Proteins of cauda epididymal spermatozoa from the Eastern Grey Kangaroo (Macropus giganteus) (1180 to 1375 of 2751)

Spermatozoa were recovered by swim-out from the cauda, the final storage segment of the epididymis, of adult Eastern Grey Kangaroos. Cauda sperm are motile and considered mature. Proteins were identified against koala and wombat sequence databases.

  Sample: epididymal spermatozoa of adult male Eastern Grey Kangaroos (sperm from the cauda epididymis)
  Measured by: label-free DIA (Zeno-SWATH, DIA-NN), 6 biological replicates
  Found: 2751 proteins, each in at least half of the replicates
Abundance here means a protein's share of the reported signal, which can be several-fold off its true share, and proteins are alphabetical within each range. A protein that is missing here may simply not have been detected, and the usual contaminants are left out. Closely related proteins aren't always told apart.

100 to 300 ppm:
KIF9 (Kinesin-like protein) from Phascolarctos cinereus; LOC110200709 (Membrane-spanning 4-domains subfamily A member 14-like) from Phascolarctos cinereus; PLA2G4F (Phospholipase A2) from Phascolarctos cinereus; RHOB (Ras homolog family member B) from Vombatus ursinus.

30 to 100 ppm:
A0A4X2LRV2 (Carnitine O-palmitoyltransferase 2, mitochondrial) from Vombatus ursinus; ACTN1 (Actinin alpha 1) from Vombatus ursinus; ADK (Adenosine kinase) from Vombatus ursinus; ADSS from Vombatus ursinus; AHNAK (LOW QUALITY PROTEIN: neuroblast differentiation-associated protein AHNAK) from Phascolarctos cinereus; AK9 (Adenylate kinase 9 isoform X1) from Phascolarctos cinereus; ALCAM (CD166 antigen) from Phascolarctos cinereus; ANGEL2 (Angel homolog 2) from Vombatus ursinus; ANP32A (Acidic leucine-rich nuclear phosphoprotein 32 family member) from Phascolarctos cinereus; ANTKMT (Adenine nucleotide translocase lysine methyltransferase) from Vombatus ursinus; ANXA1 (Annexin) from Phascolarctos cinereus; APRT (Adenine phosphoribosyltransferase) from Vombatus ursinus; ARG2 (Arginase) from Vombatus ursinus; ARL1 (ADP-ribosylation factor-like protein 1) from Phascolarctos cinereus; ARL15 (ADP-ribosylation factor-like protein 15) from Vombatus ursinus; ARPC5 (Actin-related protein 2/3 complex subunit 5) from Vombatus ursinus; ATP6AP1 (V-type proton ATPase subunit S1) from Phascolarctos cinereus.
ATP6V1F (V-type proton ATPase subunit F) from Vombatus ursinus; BPHL (Valacyclovir hydrolase) from Phascolarctos cinereus; C3 (Complement C3) from Vombatus ursinus; CAMK2G (calcium/calmodulin-dependent protein kinase) from Phascolarctos cinereus; CARNMT1 (Carnosine N-methyltransferase) from Vombatus ursinus; CBR4 (3-oxoacyl-[acyl-carrier-protein] reductase) from Vombatus ursinus; CCDC114 (Coiled-coil domain-containing protein 114) from Phascolarctos cinereus; CCDC39 (Coiled-coil domain-containing protein 39) from Vombatus ursinus; CCDC65 (Dynein regulatory complex subunit 2) from Vombatus ursinus; CCDC81 (LOW QUALITY PROTEIN: coiled-coil domain-containing protein 81) from Phascolarctos cinereus; CDC42BPB (Serine/threonine-protein kinase MRCK beta) from Vombatus ursinus; CDK16 (cyclin-dependent kinase) from Vombatus ursinus; CFAP206 (Cilia- and flagella-associated protein 206) from Phascolarctos cinereus; CFAP44 (Cilia- and flagella-associated protein 44) from Vombatus ursinus; CFAP96 (Cilia-and flagella-associated protein 96) from Vombatus ursinus; CIMIP1 (Ciliary microtubule inner protein 1) from Vombatus ursinus; CISD2 (CDGSH iron-sulfur domain-containing protein 2) from Vombatus ursinus.
CLEC16A (Protein CLEC16A isoform X1) from Phascolarctos cinereus; CNPY2 (Protein canopy homolog 2) from Phascolarctos cinereus; COG6 (Conserved oligomeric Golgi complex subunit 6) from Phascolarctos cinereus; COPS4 (COP9 signalosome complex subunit 4) from Vombatus ursinus; CPNE3 (Copine-3) from Phascolarctos cinereus; CSAD (Cysteine sulfinic acid decarboxylase isoform X1) from Phascolarctos cinereus; CTSB (Cathepsin B) from Vombatus ursinus; DAD1 (Dolichyl-diphosphooligosaccharide--protein glycosyltransferase subunit DAD1) from Phascolarctos cinereus; DARS1 (Aspartate--tRNA ligase, cytoplasmic) from Vombatus ursinus; DDX3X (RNA helicase) from Phascolarctos cinereus; DENR (Density-regulated protein) from Vombatus ursinus; DHRS7B (Dehydrogenase/reductase SDR family member 7B) from Phascolarctos cinereus; DNAJA3 (DnaJ homolog subfamily A member 3, mitochondrial) from Vombatus ursinus; DNAJB4 (DnaJ heat shock protein family (Hsp40) member B4) from Vombatus ursinus; DNAJC19 (Mitochondrial import inner membrane translocase subunit TIM14) from Phascolarctos cinereus; DNM1L (Dynamin-1-like protein) from Vombatus ursinus; EFHC1 (EF-hand domain-containing protein 1) from Phascolarctos cinereus.
EIF3B (Eukaryotic translation initiation factor 3 subunit B) from Vombatus ursinus; EIF3C (Eukaryotic translation initiation factor 3 subunit C) from Vombatus ursinus; EML1 (EMAP like 1) from Vombatus ursinus; ERLIN2 (Erlin) from Vombatus ursinus; FAF1 (FAS-associated factor 1) from Vombatus ursinus; FAM3A (Protein FAM3A isoform X8) from Phascolarctos cinereus; FAM3C (FAM3 metabolism regulating signaling molecule C) from Vombatus ursinus; FAM49B (Protein FAM49B isoform X2) from Phascolarctos cinereus; FAM78A (Family with sequence similarity 78 member A) from Vombatus ursinus; FARSB (Phenylalanine--tRNA ligase beta subunit) from Phascolarctos cinereus; FDXR (NADPH:adrenodoxin oxidoreductase, mitochondrial) from Phascolarctos cinereus; FGB (Fibrinogen beta chain) from Phascolarctos cinereus; FGB (Fibrinogen beta chain) from Vombatus ursinus; FGG (Fibrinogen gamma chain) from Vombatus ursinus; FKBP5 (peptidylprolyl isomerase) from Vombatus ursinus; FLNB (Filamin-B isoform X4) from Phascolarctos cinereus; G6PD (Glucose-6-phosphate 1-dehydrogenase) from Phascolarctos cinereus.
GALK2 (N-acetylgalactosamine kinase) from Vombatus ursinus; GARS (Glycine--tRNA ligase) from Phascolarctos cinereus; GLA (Alpha-galactosidase) from Vombatus ursinus; GLRX5 (Glutaredoxin-related protein 5, mitochondrial) from Vombatus ursinus; GNA13 (G protein subunit alpha 13) from Vombatus ursinus; GNG12 (Guanine nucleotide-binding protein subunit gamma) from Phascolarctos cinereus; GSS (Glutathione synthetase) from Phascolarctos cinereus; HACD3 (Very-long-chain (3R)-3-hydroxyacyl-CoA dehydratase) from Vombatus ursinus; HDGF (Heparin binding growth factor) from Vombatus ursinus; HDHD2 (Haloacid dehalogenase-like hydrolase domain-containing protein 2) from Vombatus ursinus; HEXB (Beta-hexosaminidase) from Phascolarctos cinereus; HMGB1 (High mobility group protein B1) from Phascolarctos cinereus; HNRNPR (Heteroous nuclear ribonucleoprotein R) from Vombatus ursinus; HPRT1 (Hypoxanthine phosphoribosyltransferase) from Vombatus ursinus; HSPBP1 (Hsp70-binding protein 1) from Vombatus ursinus; HYDIN (HYDIN axonemal central pair apparatus protein) from Vombatus ursinus; IDE (Insulin-degrading enzyme) from Vombatus ursinus.
IQCG (Dynein regulatory complex protein 9) from Vombatus ursinus; IQGAP2 (IQ motif containing GTPase activating protein 2) from Vombatus ursinus; ISOC1 (Isochorismatase domain-containing protein 1) from Vombatus ursinus; IVD (Isovaleryl-CoA dehydrogenase, mitochondrial) from Vombatus ursinus; KCTD12 (Potassium channel tetramerization domain containing 12) from Vombatus ursinus; KHSRP (Far upstream element-binding protein 2) from Phascolarctos cinereus; LMNB2 (Lamin-B2) from Phascolarctos cinereus; LOC110193471 (Radial spoke head 10 homolog B2-like isoform X1) from Phascolarctos cinereus; LOC110197003 (Dimethylaniline monooxygenase [N-oxide-forming]) from Phascolarctos cinereus; LOC110198414 (Signal transducer and activator of transcription) from Phascolarctos cinereus; LOC110202688 (Melanoma-associated antigen F1-like) from Phascolarctos cinereus; LOC110203692 (Prostaglandin-E(2) 9-reductase-like isoform X1) from Phascolarctos cinereus; LOC110213729 (Pentraxin fusion protein-like) from Phascolarctos cinereus; LOC110214881 (Carbonyl reductase (NADPH)) from Phascolarctos cinereus; LOC110220192 (NACHT, LRR and PYD domains-containing protein 14-like) from Phascolarctos cinereus; LOC110222708 (Small ribosomal subunit protein uS12) from Phascolarctos cinereus; LOC110222819 (Hsp70-interacting protein N-terminal domain-containing protein) from Phascolarctos cinereus.
LOC110223043 (Malignant T-cell-amplified sequence) from Phascolarctos cinereus; LOC114026056 (Guanine nucleotide-binding protein subunit alpha) from Vombatus ursinus; LOC114030003 (Synaptojanin-2-binding protein) from Vombatus ursinus; LOC114039868 (Alanine aminotransferase 1) from Vombatus ursinus; LOC114043057 (m7GpppN-mRNA hydrolase NUDT17) from Vombatus ursinus; LOC114043059 (Ubiquitin carboxyl-terminal hydrolase) from Vombatus ursinus; LOC114043431 (EF-hand domain-containing protein) from Vombatus ursinus; LOC114049845 (Geranylgeranyl pyrophosphate synthase) from Vombatus ursinus; LOC114054217 (V-type proton ATPase subunit H) from Vombatus ursinus; LRBA (Lipopolysaccharide-responsive and beige-like anchor protein) from Vombatus ursinus; LRGUK (Leucine-rich repeat and guanylate kinase domain-containing protein) from Phascolarctos cinereus; LRPAP1 (Alpha-2-macroglobulin receptor-associated protein) from Phascolarctos cinereus; MAB21L3 (Mab-21 like 3) from Vombatus ursinus; MSTO1 (Protein misato homolog 1) from Vombatus ursinus; MTHFD1 (C-1-tetrahydrofolate synthase, cytoplasmic) from Phascolarctos cinereus; MYH11 (Myosin-11) from Vombatus ursinus; MYL9 (Myosin light chain 9) from Vombatus ursinus.
NAE1 (NEDD8-activating enzyme E1 regulatory subunit) from Phascolarctos cinereus; NIT2 (Omega-amidase NIT2) from Phascolarctos cinereus; NME3 (Nucleoside diphosphate kinase) from Vombatus ursinus; NNT (NAD(P) transhydrogenase, mitochondrial) from Vombatus ursinus; NPLOC4 (Nuclear protein localization protein 4 homolog) from Vombatus ursinus; NSDHL (Sterol-4-alpha-carboxylate 3-dehydrogenase, decarboxylating) from Phascolarctos cinereus; NT5E (5'-nucleotidase) from Phascolarctos cinereus; NUDT16 (U8 snoRNA-decapping enzyme) from Phascolarctos cinereus; NUP54 (54 kDa nucleoporin) from Vombatus ursinus; OXSM (3-oxoacyl-[acyl-carrier-protein] synthase, mitochondrial) from Phascolarctos cinereus; PAM16 (Mitochondria-associated granulocyte macrophage CSF-signaling molecule) from Phascolarctos cinereus; PDK2 (Protein-serine/threonine kinase) from Phascolarctos cinereus; PGLS (6-phosphogluconolactonase) from Vombatus ursinus; PGM2 (Phosphoglucomutase-2) from Phascolarctos cinereus; PMPCA (Mitochondrial-processing peptidase subunit alpha) from Phascolarctos cinereus; PPCS (Phosphopantothenate--cysteine ligase) from Phascolarctos cinereus; PPIL6 (Probable inactive peptidyl-prolyl cis-trans isomerase-like 6) from Vombatus ursinus.
PPP1CC (Serine/threonine-protein phosphatase) from Vombatus ursinus; PSMD12 (26S proteasome non-ATPase regulatory subunit 12) from Vombatus ursinus; PSMD7 (26S proteasome non-ATPase regulatory subunit 7) from Vombatus ursinus; PSME4 (Proteasome activator complex subunit 4) from Phascolarctos cinereus; QDPR (Dihydropteridine reductase) from Phascolarctos cinereus; QSOX1 (Sulfhydryl oxidase) from Phascolarctos cinereus; RAB10 (small monomeric GTPase) from Vombatus ursinus; RAB8A (small monomeric GTPase) from Phascolarctos cinereus; RABGGTA (Geranylgeranyl transferase type-2 subunit alpha) from Vombatus ursinus; RANBP1 (Ran-specific GTPase-activating protein) from Phascolarctos cinereus; RBMX (RNA-binding motif protein, X chromosome isoform X2) from Phascolarctos cinereus; RER1 (Protein RER1) from Phascolarctos cinereus; RPL21 (Large ribosomal subunit protein eL21) from Phascolarctos cinereus; RPL24 (Large ribosomal subunit protein eL24) from Phascolarctos cinereus; RPL36 (60S ribosomal protein L36) from Vombatus ursinus; RPS27L (40S ribosomal protein S27) from Phascolarctos cinereus; RPS28 (Small ribosomal subunit protein eS28) from Phascolarctos cinereus.
RPS29 (Small ribosomal subunit protein uS14) from Phascolarctos cinereus; RPS5 (Small ribosomal subunit protein uS7) from Vombatus ursinus; SAMD15 (Sterile alpha motif domain-containing protein 15) from Phascolarctos cinereus; SBDS (Ribosome maturation protein SBDS) from Vombatus ursinus; SCIN (Macrophage-capping protein) from Phascolarctos cinereus; SEC62 (Translocation protein SEC62) from Vombatus ursinus; SLC25A1 (Tricarboxylate transport protein, mitochondrial) from Vombatus ursinus; SLC25A27 (Mitochondrial uncoupling protein 4) from Vombatus ursinus; SLC25A51 (Solute carrier family 25 member 51) from Phascolarctos cinereus; SLC30A9 (Proton-coupled zinc antiporter SLC30A9, mitochondrial) from Phascolarctos cinereus; SLC3A2 (Solute carrier family 3 member 2) from Vombatus ursinus; SNX5 (Sorting nexin) from Vombatus ursinus; SPAG17 (Sperm-associated antigen 17 isoform X1) from Phascolarctos cinereus; STARD10 (START domain-containing protein 10) from Vombatus ursinus; TBC1D24 (TBC1 domain family member 24) from Phascolarctos cinereus; THEGL (Testicular haploid expressed gene protein-like isoform X1) from Phascolarctos cinereus; TLN1 (Talin 1) from Vombatus ursinus.
TM9SF3 (Transmembrane 9 superfamily member) from Vombatus ursinus; TM9SF4 (Transmembrane 9 superfamily member) from Vombatus ursinus; TMED3 (Transmembrane p24 trafficking protein 3) from Vombatus ursinus; TMEM11 (Transmembrane protein 11) from Vombatus ursinus; TMEM120A (Transmembrane protein 120A) from Phascolarctos cinereus; TOGARAM2 (TOG array regulator of axonemal microtubules 2) from Vombatus ursinus; TPM1 (Tropomyosin 1) from Vombatus ursinus; TPM3 (Tropomyosin alpha-3 chain isoform X3) from Phascolarctos cinereus; TPT1 (Translationally-controlled tumor protein) from Phascolarctos cinereus; TSSK6 (Testis-specific serine/threonine-protein kinase 6) from Vombatus ursinus; TXNDC5 (Thioredoxin domain-containing protein 5) from Phascolarctos cinereus; UBA1 (Ubiquitin-like modifier-activating enzyme 1) from Vombatus ursinus; UBE2V1 (Ubiquitin conjugating enzyme E2 V1) from Vombatus ursinus; UFC1 (Ubiquitin-fold modifier-conjugating enzyme 1) from Vombatus ursinus; UFL1 (E3 UFM1-protein ligase 1) from Phascolarctos cinereus; USO1 (General vesicular transport factor p115) from Vombatus ursinus; USP14 (Ubiquitin carboxyl-terminal hydrolase) from Phascolarctos cinereus.
VWA8 (von Willebrand factor A domain-containing protein 8) from Phascolarctos cinereus; WDR78 (Dynein axonemal intermediate chain 4) from Phascolarctos cinereus; WFS1 (Wolframin) from Vombatus ursinus; YARS2 (Tyrosine--tRNA ligase) from Vombatus ursinus; ZDHHC15 (Palmitoyltransferase) from Vombatus ursinus.